**Metaproteome of an ethanol- and acetate-fed chain-elongating UASB bioreactor community after a forced productivity crash (rows 1–378 of 1890)**

This sample comes from the mixed microbial community of an upflow anaerobic sludge blanket reactor fed a synthetic medium with ethanol and acetate. Such communities lengthen short carboxylates into n-butyrate, n-caproate and n-caprylate through chain elongation, mainly by reverse β-oxidation. The sample was taken after production was deliberately crashed, when n-caprylate output was minimal. Proteins were identified against gene predictions from the reactor's own metagenome, so organism names are homology-based assignments.

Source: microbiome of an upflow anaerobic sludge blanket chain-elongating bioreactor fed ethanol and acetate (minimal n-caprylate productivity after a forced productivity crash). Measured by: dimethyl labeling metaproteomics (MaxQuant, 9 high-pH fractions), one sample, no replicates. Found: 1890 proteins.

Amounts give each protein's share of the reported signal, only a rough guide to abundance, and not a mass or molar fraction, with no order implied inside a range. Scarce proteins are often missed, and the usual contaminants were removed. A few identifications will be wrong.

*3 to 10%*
Gene or accession	Description
BKBEAHCH_00706	60 kDa chaperonin - Clostridiales bacterium
DKENKKIK_00565	Acyl-CoA dehydrogenase, short-chain specific - Clostridiales bacterium
IFBLFBGO_08094	Aldehyde-alcohol dehydrogenase - Clostridiales bacterium

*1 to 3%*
Id	Description
AFAEDCOF_07339	hypothetical protein - Ruminiclostridium cellobioparum
ALMMIIPC_00717	hypothetical protein - Firmicutes
BLCCOBKB_02877	Caffeyl-CoA reductase-Etf complex subunit CarD - Clostridium kluyveri
FBMCFOHI_00249	hypothetical protein - Methanobacterium congolense
FBMCFOHI_01854	hypothetical protein - Methanobacterium congolense
FBMCFOHI_01875	hypothetical protein - Methanobacterium congolense
IDEBAJKJ_00492	hypothetical protein - Clostridium kluyveri
LFLGAOMM_07809	Acetyl-CoA acetyltransferase - Oscillibacter ruminantium
LFLGAOMM_08291	Glutamate synthase
LFLGAOMM_08538	Acryloyl-CoA reductase electron transfer subunit gamma - Clostridiales bacterium
LFLGAOMM_08540	Acryloyl-CoA reductase electron transfer subunit beta - Clostridiales bacterium
LFLGAOMM_08948	Pyruvate:ferredoxin oxidoreductase - Clostridiales bacterium NK3B98
MIOKOMPF_03742	Propanediol utilization protein PduA - Clostridium kluyveri NBRC 12016
PCICCDGE_03242	N-acetylmuramoyl-L-alanine amidase LytC - Clostridium

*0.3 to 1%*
Gene or accession	Protein name
AFAEDCOF_04564	Putative septation protein SpoVG - Clostridium liquoris
BKBEAHCH_00783	Chaperone protein DnaK - Clostridiales bacterium
BLCCOBKB_02386	Ion-translocating oxidoreductase complex subunit C - Clostridium kluyveri
BLCCOBKB_02387	Ion-translocating oxidoreductase complex subunit C - Clostridium kluyveri
BLCCOBKB_03635	Acetyl-CoA acetyltransferase - Clostridium kluyveri
BMANEDBH_01619	hypothetical protein - Tissierellaceae
CGNLGMEB_01376	Phthiodiolone/phenolphthiodiolone dimycocerosates ketoreductase - Methanobacterium congolense
DKENKKIK_00321	30S ribosomal protein S5 - Clostridiales bacterium
DKENKKIK_00877	Elongation factor Tu - Clostridiales bacterium NK3B98
DKENKKIK_01180	Aldehyde-alcohol dehydrogenase - Lachnospiraceae
FBMCFOHI_00994	hypothetical protein - Methanobacterium congolense
FBMCFOHI_01122	hypothetical protein - Methanobacterium congolense
FBMCFOHI_01519	hypothetical protein - Methanobacterium congolense
GIECBLKB_00156	hypothetical protein - Desulfovibrio
IELELBAD_05396	60 kDa chaperonin - Oscillibacter
IFANIBPA_03170	hypothetical protein - Lachnospiraceae
IFBLFBGO_08095	Aldehyde-alcohol dehydrogenase - Clostridiales bacterium
IFBLFBGO_08199	Acetyl-CoA acetyltransferase - Clostridiales bacterium
IFBLFBGO_08490	hypothetical protein - Clostridiales bacterium
IFBLFBGO_08540	50S ribosomal protein L1 - Clostridiales bacterium
IFBLFBGO_08542	50S ribosomal protein L7/L12 - Clostridiales bacterium
IFBLFBGO_08800	hypothetical protein - Fusobacteria
LFLGAOMM_08003	hypothetical protein - Clostridiales bacterium
LFLGAOMM_08498	Pyruvate carboxylase - Clostridiales bacterium
LFLGAOMM_08535	Short-chain-enoyl-CoA hydratase - Clostridiales bacterium
LFLGAOMM_08536	3-hydroxybutyryl-CoA dehydrogenase - Clostridiales bacterium
LFLGAOMM_08785	30S ribosomal protein S8 - Clostridiales bacterium
LFLGAOMM_08800	30S ribosomal protein S10 - Clostridiales bacterium
LFLGAOMM_08923	hypothetical protein - Clostridiales bacterium
LFLGAOMM_09094	putative protein - environmental samples <firmicutes,phylum Firmicutes
MIOKOMPF_02504	Acetyl-CoA acetyltransferase - Clostridium kluyveri
MIOKOMPF_03260	Acyl-CoA dehydrogenase, short-chain specific - Clostridium
MIOKOMPF_03268	60 kDa chaperonin - Clostridium kluyveri
MIOKOMPF_03997	Aldehyde-alcohol dehydrogenase - Clostridium kluyveri NBRC 12016
MIOKOMPF_04000	Aldehyde-alcohol dehydrogenase - Clostridium kluyveri
MIOKOMPF_05042	Pyruvate:ferredoxin oxidoreductase - Clostridium kluyveri
PCICCDGE_00494	60 kDa chaperonin - Clostridium
PCICCDGE_03023	Aldehyde oxidoreductase - Clostridium
PCICCDGE_03347	Reverse rubrerythrin-2 - Clostridium
PCICCDGE_03553	Oligopeptide-binding protein AppA - Thermoanaerobacteraceae
PCICCDGE_05772	hypothetical protein - Clostridium

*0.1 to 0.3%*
Id	Protein name
AFAEDCOF_04645	hypothetical protein - Unknown
AFAEDCOF_04713	hypothetical protein - Clostridium scatologenes
AFAEDCOF_05927	A-type flagellin - Clostridium beijerinckii
AFAEDCOF_07250	Trifunctional nucleotide phosphoesterase protein YfkN - Clostridium tetanomorphum
AFEONCJP_03603	hypothetical protein - Clostridium sp. JN-9
AFEONCJP_04033	60 kDa chaperonin - Unknown
BALNKIIK_01320	Trans-2-decenoyl-[acyl-carrier-protein] isomerase - Unknown
BALNKIIK_04482	Acetyl-CoA acetyltransferase - unclassified Oscillibacter
BKBEAHCH_00093	Trigger factor - unclassified Pseudoflavonifractor
BKBEAHCH_00104	Elongation factor P - Clostridiales bacterium NK3B98
BLCCOBKB_02503	Cinnamate reductase - Clostridium kluyveri
BLCCOBKB_02874	Dihydroorotate dehydrogenase B (NAD(+)), electron transfer subunit - Clostridium
CGNLGMEB_01158	hypothetical protein - Methanobacterium congolense
CGNLGMEB_01183	hypothetical protein - Methanobacterium congolense
CGNLGMEB_01247	hypothetical protein - Methanobacterium congolense
CGNLGMEB_01429	hypothetical protein - Methanobacterium congolense
CGNLGMEB_01509	hypothetical protein - Methanobacterium congolense
DKENKKIK_00096	Citrate synthase - Clostridiales bacterium
DKENKKIK_00280	putative protein - Clostridiales bacterium
DKENKKIK_00307	hypothetical protein - Clostridiales bacterium
DKENKKIK_00319	50S ribosomal protein L6 - Clostridiales bacterium
DKENKKIK_00325	Adenylate kinase - Clostridiales bacterium
DKENKKIK_00446	Elongation factor G - Clostridiales bacterium
DKENKKIK_00524	LL-diaminopimelate aminotransferase - Clostridiales bacterium
DKENKKIK_00564	Acryloyl-CoA reductase electron transfer subunit gamma - Clostridiales bacterium
DKENKKIK_00855	Elongation factor Ts - Clostridiales bacterium NK3B98
DPEBAHAF_00677	hypothetical protein - Desulfosporosinus
ENPLCKIN_00126	50S ribosomal protein L7/L12 - Unknown
EOEMFCMO_02084	hypothetical protein - Sporanaerobacter sp. PP17-6a
EOEMFCMO_02146	hypothetical protein - Clostridioides difficile
EOEMFCMO_02147	hypothetical protein - Tissierellia sp. JN-28
FBMCFOHI_00245	hypothetical protein - Methanobacterium congolense
FBMCFOHI_00733	hypothetical protein - Methanobacterium congolense
FBMCFOHI_00992	Formyltransferase/hydrolase complex Fhc subunit C - Methanobacterium congolense
FBMCFOHI_01316	NAD-reducing hydrogenase HoxS subunit beta - Methanobacterium congolense
FBMCFOHI_01430	Inosine-5-monophosphate dehydrogenase - Methanobacterium congolense
FBMCFOHI_01516	hypothetical protein - Methanobacterium congolense
FBMCFOHI_01642	hypothetical protein - Methanobacterium congolense
IFANIBPA_01339	Acryloyl-CoA reductase electron transfer subunit gamma - Oscillibacter sp. CAG:155
IFANIBPA_01480	hypothetical protein - Aminipila butyrica
IFBLFBGO_08195	Glycine betaine/carnitine/choline transport ATP-binding protein OpuCA - Clostridiales bacterium
IFBLFBGO_08210	Butyryl-CoA:acetate CoA-transferase - Clostridiales bacterium
IFBLFBGO_08238	10 kDa chaperonin - Clostridiales bacterium
IFBLFBGO_08452	Serine hydroxymethyltransferase - Firmicutes
IFBLFBGO_08541	50S ribosomal protein L10 - Clostridiales bacterium
IFBLFBGO_08884	Fructose-bisphosphate aldolase - Clostridiaceae
ILIDABPK_02638	50S ribosomal protein L7/L12 - Atopobiaceae
KAMHCGAJ_01907	Glucose/galactose-binding lipoprotein - Unknown
KAMHCGAJ_02316	Periplasmic oligopeptide-binding protein - Unknown
KDODCLLP_01275	Aldehyde-alcohol dehydrogenase - Oscillibacter valericigenes
LFLGAOMM_07992	Aspartate-semialdehyde dehydrogenase - Clostridiales bacterium NK3B98
LFLGAOMM_08184	Inosine-5-monophosphate dehydrogenase - Intestinimonas timonensis
LFLGAOMM_08292	Dihydroorotate dehydrogenase B (NAD(+)), electron transfer subunit - Clostridiales bacterium NK3B98
LFLGAOMM_08344	Phosphoenolpyruvate carboxykinase (ATP) - Eubacterium
LFLGAOMM_08407	hypothetical protein - Pseudoflavonifractor sp. Marseille-P3106
LFLGAOMM_08501	hypothetical protein - Clostridium sp. MSTE9
LFLGAOMM_08582	Glutamine synthetase - Clostridiales bacterium
LFLGAOMM_08667	Chaperone protein ClpB - Clostridiales bacterium
LFLGAOMM_08690	Cell shape-determining protein MreB - Clostridiales bacterium
LFLGAOMM_08694	hypothetical protein - Clostridiales bacterium
LFLGAOMM_08787	50S ribosomal protein L5 - Clostridiales bacterium
LFLGAOMM_08789	50S ribosomal protein L14 - Clostridiales bacterium
LFLGAOMM_08795	30S ribosomal protein S19 - Clostridiales bacterium
LFLGAOMM_08838	hypothetical protein - Clostridiales bacterium
LFLGAOMM_08864	Translation initiation factor IF-3 - Clostridiales bacterium
LFLGAOMM_08962	30S ribosomal protein S6 - Clostridiales bacterium
LFLGAOMM_09001	hypothetical protein - Clostridiales bacterium
LFLGAOMM_09083	hypothetical protein - Clostridiales bacterium
LFLGAOMM_10094	hypothetical protein - Clostridiales
MIOKOMPF_02716	hypothetical protein - Clostridium kluyveri
MIOKOMPF_03262	Caffeyl-CoA reductase-Etf complex subunit CarE - Clostridium kluyveri
MIOKOMPF_03746	Phosphate propanoyltransferase - Clostridium kluyveri
MIOKOMPF_03998	Aldehyde-alcohol dehydrogenase - Clostridium kluyveri
MIOKOMPF_03999	Aldehyde-alcohol dehydrogenase - Clostridium kluyveri NBRC 12016
MIOKOMPF_05762	Cold shock protein CspA - Clostridium kluyveri
NIAEOJFJ_02654	hypothetical protein - Oscillibacter
PAGFIMGN_00228	Thioredoxin 1 - Unknown
PCICCDGE_00376	2,4-diaminopentanoate dehydrogenase - Clostridium
PCICCDGE_01841	30S ribosomal protein S5 - Clostridium
PCICCDGE_01850	50S ribosomal protein L29 - unclassified Clostridium
PCICCDGE_01859	Elongation factor G, mitochondrial - Eukaryota
PCICCDGE_01899	Elongation factor G - Clostridiales bacterium oral taxon 876
PCICCDGE_01933	DNA-binding protein HU - Clostridium
PCICCDGE_02109	NAD-specific glutamate dehydrogenase - Clostridiaceae
PCICCDGE_02828	hypothetical protein - Unknown
PCICCDGE_02990	hypothetical protein - Caloramator
PCICCDGE_03318	Protein QmcA - Clostridium
PCICCDGE_04340	Ribosome-recycling factor - Clostridiales bacterium oral taxon 876
PCICCDGE_05742	hypothetical protein - Clostridium
PCICCDGE_07071	Putative septation protein SpoVG - Clostridiaceae
PCICCDGE_08255	Serine-pyruvate aminotransferase - Clostridiaceae

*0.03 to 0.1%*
Id	Protein
AFAEDCOF_03598	hypothetical protein - Clostridium luticellarii
AFAEDCOF_04002	Hydroxypyruvate reductase - unclassified Clostridium
AFAEDCOF_04003	Soluble hydrogenase 42 kDa subunit - Clostridium sp. JN-9
AFAEDCOF_04711	Butyrate kinase 2 - Clostridium tepidiprofundi
AFAEDCOF_04715	hypothetical protein - unclassified Clostridium
AFAEDCOF_04802	hypothetical protein - Clostridium oryzae
AFAEDCOF_04899	Putative pyridoxal phosphate-dependent acyltransferase - Unknown
AFAEDCOF_05313	10 kDa chaperonin - Unknown
AFAEDCOF_05663	Chaperone protein DnaK - Clostridium scatologenes
AFAEDCOF_05837	hypothetical protein - Sporomusaceae
AFAEDCOF_09474	60 kDa chaperonin 5 - Unknown
AFAEDCOF_12564	Phthiodiolone/phenolphthiodiolone dimycocerosates ketoreductase - unclassified Methanobacterium
AFEONCJP_01621	hypothetical protein - Clostridiales bacterium oral taxon 876
AFEONCJP_02684	DNA-binding protein HU - Clostridium
AFEONCJP_04026	Aldehyde-alcohol dehydrogenase - Desnuesiella massiliensis
AFEONCJP_04063	putative oxidoreductase YdhV - Clostridium homopropionicum
BALNKIIK_06071	hypothetical protein - Oscillibacter sp. PC13
BBGHBLBN_00362	hypothetical protein - Bacillaceae
BKBEAHCH_00099	50S ribosomal protein L19 - Clostridiales bacterium NK3B98
BKBEAHCH_00359	hypothetical protein - Clostridiales
BKBEAHCH_00429	Phosphoribosylaminoimidazole-succinocarboxamide synthase - Clostridiales bacterium
BKBEAHCH_00433	hypothetical protein - Clostridiales bacterium
BKBEAHCH_00482	TelA-like protein - Clostridiales bacterium
BKBEAHCH_00517	Formate hydrogenlyase subunit 5 - Clostridiales bacterium
BKBEAHCH_00703	Desulfoferrodoxin - unclassified Clostridium
BKBEAHCH_00713	D-3-phosphoglycerate dehydrogenase - Clostridiales bacterium
BLCCOBKB_00003	hypothetical protein - Clostridium kluyveri
BLCCOBKB_01127	A-type flagellin - Clostridiaceae
BLCCOBKB_02642	hypothetical protein - Clostridium kluyveri
BLCCOBKB_03186	DNA-binding protein HU - Clostridium kluyveri
BMANEDBH_02800	hypothetical protein - Unknown
CGNLGMEB_00112	60 kDa chaperonin - Methanobacterium congolense
CGNLGMEB_00381	hypothetical protein - Methanobacterium congolense
CGNLGMEB_00518	hypothetical protein - Methanobacterium congolense
CGNLGMEB_00634	Putative formate dehydrogenase - Methanobacterium congolense
CGNLGMEB_00640	NAD(P)H-quinone oxidoreductase subunit I, chloroplastic - Methanobacterium congolense
CGNLGMEB_00827	Peptidyl-prolyl cis-trans isomerase B - Methanobacterium congolense
CGNLGMEB_01241	V-type ATP synthase alpha chain - Stenosarchaea group
CGNLGMEB_01493	Fructose-1,6-bisphosphate aldolase/phosphatase - Methanobacterium congolense
CGNLGMEB_01771	30S ribosomal protein S11 - Methanobacterium
CGNLGMEB_02220	60 kDa chaperonin - Methanobacterium congolense
CGNLGMEB_02349	Rubrerythrin-2 - Methanobacterium congolense
CGNLGMEB_02417	hypothetical protein - Methanobacterium congolense
DHFDADEP_00794	hypothetical protein - Unknown
DHFDADEP_00795	Anaerobic dimethyl sulfoxide reductase chain B - Unknown
DJMEPMGJ_01720	hypothetical protein - Oscillibacter ruminantium
DKENKKIK_00192	Glyceraldehyde-3-phosphate dehydrogenase A - Clostridiales bacterium
DKENKKIK_00359	FMN reductase
DKENKKIK_00364	Vitamin B12 import ATP-binding protein BtuD - unclassified Clostridiales
DKENKKIK_00534	Uracil phosphoribosyltransferase - Clostridiales bacterium
DKENKKIK_00579	V-type ATP synthase alpha chain - Stenosarchaea group
DKENKKIK_00638	Cysteine synthase - Clostridiales
DKENKKIK_01109	Coenzyme A disulfide reductase - Oscillibacter valericigenes
DKENKKIK_01152	putative spore protein YtfJ - Clostridiales
ENPLCKIN_00105	30S ribosomal protein S8 - Unknown
EOEMFCMO_01556	2,4-diaminopentanoate dehydrogenase - Tissierellia sp. JN-28
EOEMFCMO_02011	Flagellin - Sporanaerobacter sp. PP17-6a
EOEMFCMO_02125	hypothetical protein - Sporanaerobacter sp. PP17-6a
FBMCFOHI_00166	hypothetical protein - Methanobacterium congolense
FBMCFOHI_00272	hypothetical protein - Methanobacterium congolense
FBMCFOHI_00654	hypothetical protein - Methanobacterium congolense
FBMCFOHI_00659	Ribonuclease PH - Methanobacterium congolense
FBMCFOHI_00871	hypothetical protein - Methanobacterium congolense
FBMCFOHI_00876	Elongation factor Tu - Methanobacterium congolense
FBMCFOHI_00993	Formyltransferase/hydrolase complex Fhc subunit A - Methanobacterium congolense
FBMCFOHI_01046	Arsenical pump-driving ATPase - Methanobacterium congolense
FBMCFOHI_01174	hypothetical protein - Methanobacterium congolense
FBMCFOHI_01259	Ion-translocating oxidoreductase complex subunit B - Methanobacterium congolense
FBMCFOHI_01319	hypothetical protein - Methanobacterium congolense
FBMCFOHI_01328	Chaperone protein DnaK - Methanobacterium congolense
FBMCFOHI_01415	hypothetical protein - Methanobacterium congolense
FBMCFOHI_01431	Inosine-5-monophosphate dehydrogenase - Methanobacterium congolense
FBMCFOHI_01527	hypothetical protein - Methanobacterium congolense
FBMCFOHI_01528	Methylcorrinoid:tetrahydrofolate methyltransferase - Methanobacterium congolense
FBMCFOHI_01539	NAD-reducing hydrogenase HoxS subunit beta - Methanobacterium congolense
FBMCFOHI_01643	hypothetical protein - Methanobacterium congolense
FBMCFOHI_01864	Inorganic pyrophosphatase - Methanobacterium congolense
FBMCFOHI_01872	hypothetical protein - Methanobacterium congolense
GIECBLKB_02478	60 kDa chaperonin 1 - Desulfovibrio sp. AM18-2
IELELBAD_05397	10 kDa chaperonin - unclassified Oscillibacter
IFANIBPA_00547	Dihydroorotate dehydrogenase B (NAD(+)), electron transfer subunit - Unknown
IFANIBPA_01341	3-hydroxybutyryl-CoA dehydrogenase - Oscillibacter sp. CAG:155
IFANIBPA_05670	putative protein - Oscillibacter valericigenes
IFBLFBGO_06900	Propanediol utilization protein PduA - Ruminococcaceae
IFBLFBGO_08031	hypothetical protein - Lachnospiraceae
IFBLFBGO_08127	Cell division protein SepF - Clostridiales bacterium
IFBLFBGO_08194	hypothetical protein - Clostridiales bacterium
IFBLFBGO_08200	Acetate kinase - Clostridiales bacterium
IFBLFBGO_08229	Phosphoserine aminotransferase - Clostridiales bacterium
IFBLFBGO_08430	hypothetical protein - Clostridiales bacterium
IFBLFBGO_08439	Formate hydrogenlyase subunit 7 - Clostridiales bacterium
IFBLFBGO_08468	50S ribosomal protein L31 - Clostridiales bacterium
IFBLFBGO_08493	hypothetical protein - Clostridiales bacterium
IFBLFBGO_08504	Flavo-diiron protein FprA1 - Clostridiales bacterium
IFBLFBGO_08512	S-adenosylmethionine synthase - Clostridiales bacterium
IFBLFBGO_08550	hypothetical protein - Unknown
IFBLFBGO_08635	hypothetical protein - Clostridiales bacterium
IFBLFBGO_08645	3-methyl-2-oxobutanoate hydroxymethyltransferase - Lachnospiraceae
IFBLFBGO_08661	hypothetical protein - Clostridiales bacterium
IFBLFBGO_08678	hypothetical protein - Clostridium
IFBLFBGO_08680	Desulfoferrodoxin - Unknown
IFBLFBGO_08852	Threonine synthase - Clostridiales bacterium NK3B98
KAMHCGAJ_00411	Membrane lipoprotein TmpC - Sphaerochaeta pleomorpha
KAMHCGAJ_00556	Desulfoferrodoxin - Unknown
KAMHCGAJ_00973	Multiple sugar-binding protein - Unknown
KAMHCGAJ_01237	putative protein - Unknown
KAMHCGAJ_01669	50S ribosomal protein L7/L12 - Sphaerochaeta globosa
KAMHCGAJ_01722	hypothetical protein - Unknown
KDODCLLP_02449	60 kDa chaperonin - Oscillibacter valericigenes
KDODCLLP_03612	hypothetical protein - Oscillibacter valericigenes
KDODCLLP_04819	Small, acid-soluble spore protein C2 - Oscillibacter valericigenes
KDODCLLP_04861	hypothetical protein - Oscillibacter ruminantium
LFLGAOMM_07692	Phospho-2-dehydro-3-deoxyheptonate aldolase - Pseudoflavonifractor sp. Marseille-P3106
LFLGAOMM_07697	hypothetical protein - unclassified Clostridium
LFLGAOMM_07808	hypothetical protein - Unknown
LFLGAOMM_07820	Glutamate-pyruvate aminotransferase AlaA - Deltaproteobacteria
LFLGAOMM_07829	hypothetical protein - Enterocloster
LFLGAOMM_07963	4-hydroxy-3-methylbut-2-enyl diphosphate reductase - Clostridiales bacterium NK3B98
LFLGAOMM_08149	Putative peptidyl-prolyl cis-trans isomerase - Clostridiales
LFLGAOMM_08162	30S ribosomal protein S16 - Clostridiales
LFLGAOMM_08182	Ribosome-recycling factor - unclassified Pseudoflavonifractor
LFLGAOMM_08210	2-isopropylmalate synthase - unclassified Flavonifractor
LFLGAOMM_08234	Elongation factor G - Clostridiales bacterium NK3B98
LFLGAOMM_08235	30S ribosomal protein S7 - environmental samples <firmicutes,phylum Firmicutes
LFLGAOMM_08256	30S ribosomal protein S2 - Clostridiales bacterium NK3B98
LFLGAOMM_08361	hypothetical protein - environmental samples <firmicutes,phylum Firmicutes
LFLGAOMM_08425	Aspartate aminotransferase - Clostridiales bacterium NK3B98
LFLGAOMM_08426	3-isopropylmalate dehydrogenase - unclassified Flavonifractor
LFLGAOMM_08427	2,3-dimethylmalate dehydratase small subunit - unclassified Pseudoflavonifractor
LFLGAOMM_08450	Cell division protein FtsZ - environmental samples <firmicutes,phylum Firmicutes
LFLGAOMM_08499	Arginine transport ATP-binding protein ArtM - Clostridiales bacterium
LFLGAOMM_08556	Histidinol-phosphate aminotransferase - Clostridiales bacterium
LFLGAOMM_08577	Glutamate synthase
LFLGAOMM_08578	Ferredoxin-dependent glutamate synthase 1 - Clostridiales bacterium
LFLGAOMM_08581	Glutamine synthetase - Clostridiales bacterium
LFLGAOMM_08592	3-isopropylmalate dehydratase large subunit - Clostridiales bacterium
LFLGAOMM_08664	5,10-methylenetetrahydrofolate reductase - Clostridiales bacterium
LFLGAOMM_08738	hypothetical protein - Clostridiales bacterium
LFLGAOMM_08756	hypothetical protein - Clostridiales bacterium
LFLGAOMM_08771	30S ribosomal protein S4 - Clostridiales bacterium
LFLGAOMM_08794	50S ribosomal protein L22 - Clostridiales bacterium
LFLGAOMM_08799	50S ribosomal protein L3 - Clostridiales bacterium
LFLGAOMM_08856	50S ribosomal protein L21 - Clostridiales bacterium
LFLGAOMM_08871	Acetolactate synthase large subunit - Clostridiales bacterium
LFLGAOMM_08872	Putative acetolactate synthase small subunit - Clostridiales bacterium
LFLGAOMM_08873	Ketol-acid reductoisomerase (NADP(+)) - Clostridiales bacterium NK3B98
LFLGAOMM_08874	Dihydroxy-acid dehydratase - Clostridiales bacterium
LFLGAOMM_08927	glycine dehydrogenase (decarboxylating) subunit 2 - Bacillus
LFLGAOMM_08937	50S ribosomal protein L9 - Clostridiales bacterium
LFLGAOMM_08979	PTS system fructose-specific EIIABC component - Eubacterium
LFLGAOMM_08991	Ribose-phosphate pyrophosphokinase - Clostridiales bacterium
LFLGAOMM_08997	hypothetical protein - Clostridiales bacterium
LFLGAOMM_09066	Phosphoglycerate kinase - Clostridiales bacterium
LFLGAOMM_09087	NADH:quinone reductase - Clostridiales bacterium
LFLGAOMM_09092	Phosphate acetyltransferase - Clostridiales bacterium
LFLGAOMM_10111	A-type flagellin - Intestinibacillus
LGFCCBFH_00030	30S ribosomal protein S2 - Methanobacterium congolense
LGFCCBFH_00036	hypothetical protein - Methanobacterium congolense
LGFCCBFH_00050	hypothetical protein - Methanobacterium congolense
LGFCCBFH_00052	hypothetical protein - Methanobacterium congolense
LGFCCBFH_00058	hypothetical protein - Methanobacterium congolense
LGFCCBFH_00061	50S ribosomal protein L14 - Methanobacterium congolense
LGFCCBFH_00065	hypothetical protein - Methanobacterium congolense
LGFCCBFH_00066	hypothetical protein - Methanobacterium congolense
LGFCCBFH_00072	hypothetical protein - Methanobacterium congolense
MIOKOMPF_01815	hypothetical protein - Clostridium kluyveri
MIOKOMPF_02072	hypothetical protein - Clostridium kluyveri
MIOKOMPF_02397	Butyryl-CoA:acetate CoA-transferase - Clostridium kluyveri
MIOKOMPF_02942	Putative septation protein SpoVG - Clostridium kluyveri NBRC 12016
MIOKOMPF_03006	50S ribosomal protein L11 - Clostridium kluyveri NBRC 12016
MIOKOMPF_03009	50S ribosomal protein L7/L12 - Clostridium kluyveri
MIOKOMPF_03017	Elongation factor Tu - Clostridium kluyveri
MIOKOMPF_03032	30S ribosomal protein S8 - Clostridium kluyveri
MIOKOMPF_03252	Pyruvate carboxylase - Clostridium kluyveri
MIOKOMPF_03263	3-hydroxybutyryl-CoA dehydrogenase - Clostridium kluyveri
MIOKOMPF_03267	10 kDa chaperonin - Clostridium kluyveri
MIOKOMPF_03805	Chaperone protein DnaK - Clostridium kluyveri
MIOKOMPF_04004	Acetolactate synthase large subunit - Clostridium kluyveri
MIOKOMPF_04067	hypothetical protein - Clostridium kluyveri NBRC 12016
MIOKOMPF_04344	Phosphate acetyltransferase - Clostridium kluyveri
MKEHFFKF_02217	hypothetical protein - Caproiciproducens sp. NJN-50
NHFENPEB_00031	hypothetical protein - Clostridium botulinum
NIAEOJFJ_01817	A-type flagellin - Clostridiales
NIAEOJFJ_01877	Desulfoferrodoxin - Clostridiales
NIAEOJFJ_01913	Aldehyde-alcohol dehydrogenase - Oscillibacter valericigenes
OLPPEDCA_02765	hypothetical protein - Caprobacter fermentans
PAGFIMGN_00473	Alcohol dehydrogenase (quinone), cytochrome c subunit - Acetobacter
PAGFIMGN_00495	30S ribosomal protein S6 - Unknown
PAGFIMGN_00860	hypothetical protein - Unknown
PAGFIMGN_01730	Foldase protein PrsA - Unknown
PAGFIMGN_01991	Dihydrolipoyllysine-residue succinyltransferase component of 2-oxoglutarate dehydrogenase complex - Unknown
PAGFIMGN_02603	50S ribosomal protein L29 - Unknown
PCICCDGE_00525	Putative dipeptidase - Clostridium
PCICCDGE_00990	PTS system cellobiose-specific EIIB component - Clostridium sp. JN-9
PCICCDGE_01038	Cinnamate reductase - Clostridium
PCICCDGE_01148	hypothetical protein - Desnuesiella massiliensis
PCICCDGE_01488	2-iminobutanoate/2-iminopropanoate deaminase - Clostridiaceae
PCICCDGE_01519	Glyceraldehyde-3-phosphate dehydrogenase - unclassified Clostridium
PCICCDGE_01528	Glycine reductase complex component B subunits alpha and beta - Clostridium
PCICCDGE_01529	Thioredoxin - Clostridiaceae
PCICCDGE_01595	Fructose-bisphosphate aldolase - Clostridium
PCICCDGE_01783	2-oxoglutarate oxidoreductase subunit KorA - Clostridium sp. JN-9
PCICCDGE_01825	50S ribosomal protein L13 - Clostridium
PCICCDGE_01843	50S ribosomal protein L6 - Clostridium
PCICCDGE_01844	30S ribosomal protein S8 - Clostridiaceae
PCICCDGE_01865	50S ribosomal protein L7/L12 - Clostridium sp. JN-9
PCICCDGE_01866	50S ribosomal protein L10 - Clostridium
PCICCDGE_01867	50S ribosomal protein L1 - Clostridium
PCICCDGE_01892	hypothetical protein - Clostridiaceae
PCICCDGE_02066	hypothetical protein - Clostridium acetireducens
PCICCDGE_02656	hypothetical protein - Caloramator
PCICCDGE_02720	Monoacylglycerol lipase - Thermoanaerobacterium
PCICCDGE_02827	N-acetylmuramoyl-L-alanine amidase LytC - Clostridium lundense
PCICCDGE_03497	Phosphoenolpyruvate carboxykinase (ATP) - Clostridiales
PCICCDGE_03575	Oligopeptide-binding protein OppA - Clostridium
PCICCDGE_03849	hypothetical protein - Clostridium
PCICCDGE_03984	hypothetical protein - Clostridium lundense
PCICCDGE_04232	PTS system N,N-diacetylchitobiose-specific EIIB component - Thermoanaerobacteraceae
PCICCDGE_04358	30S ribosomal protein S15 - Clostridium sp. JN-9
PCICCDGE_04389	NAD-specific glutamate dehydrogenase - Clostridium carboxidivorans
PCICCDGE_04697	hypothetical protein - Paenibacillus
PCICCDGE_04911	Ribosome-recycling factor - Clostridium sp. JN-9
PCICCDGE_06741	hypothetical protein - Unknown
PCICCDGE_08602	Cold shock protein CspA - Clostridium
PCICCDGE_08809	Aldehyde oxidoreductase - Clostridium
PCICCDGE_08963	Membrane lipoprotein TmpC - Clostridium
PCICCDGE_08968	Glyceraldehyde-3-phosphate dehydrogenase 1 - Clostridium
PDNOGKOG_00915	Cold shock-like protein CspLA - Atopobiaceae
POFJKABE_00860	DNA-binding protein HU - unclassified Bacteroidaceae

Enzymes of ethanol oxidation and reverse β-oxidation rank near the top: aldehyde-alcohol dehydrogenases, acetyl-CoA acetyltransferases, 3-hydroxybutyryl-CoA dehydrogenase, short-chain enoyl-CoA hydratase, short-chain acyl-CoA dehydrogenase, and electron-transfer flavoprotein subunits. Most are assigned to Clostridiales, including Clostridium kluyveri. Several abundant proteins, mostly unannotated, are assigned to the methanogen Methanobacterium congolense, and many high-ranking entries are hypothetical proteins. Values are each protein's share of the sample's total protein intensity, not absolute amounts.